# Danio rerio atp5mf (ATP synthase membrane subunit f)

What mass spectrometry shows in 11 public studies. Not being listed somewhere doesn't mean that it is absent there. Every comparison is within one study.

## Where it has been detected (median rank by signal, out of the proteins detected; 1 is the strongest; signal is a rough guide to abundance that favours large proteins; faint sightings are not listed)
liver	no. 110 of 5200 (1 study)
tectum and habenula	no. 100 of 720 (1 study)
PAC2 cells	no. 320 of 6400 (1 study)
telencephalon	no. 110 of 700 (1 study)
medulla oblongata	no. 100 of 580 (1 study)
heart atrium	no. 170 of 830 (1 study)
heart	no. 210 of 1200 (1 study)
endothelial cells	no. 400 of 2000 (1 study)
eye	no. 460 of 1700 (2 studies, 280 to 640)
testis	no. 750 of 1100 (1 study)
embryo	no. 1400 of 3800 (1 study)
sperm	no. 1900 of 4700 (1 study)